Title: Candida albicans ERG2 – C-8 sterol isomerase ERG2 [A0A1D8PCB9]

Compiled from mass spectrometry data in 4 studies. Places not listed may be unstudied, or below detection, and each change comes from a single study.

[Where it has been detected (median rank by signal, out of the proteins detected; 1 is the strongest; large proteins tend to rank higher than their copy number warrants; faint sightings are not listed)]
* cultured cells [rank 1200 of 3900 (2 studies, 1200 to 1300)]
* bone marrow-derived macrophages (Mus musculus with Candida albicans) [rank 3900 of 9300 (1 study)]

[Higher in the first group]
* Lee medium vs YNB minimal medium, in Candida albicans SC5314 cells: 8× (n=4)
* Spider medium vs YNB minimal medium, in Candida albicans SC5314 cells: 8.6× (n=4)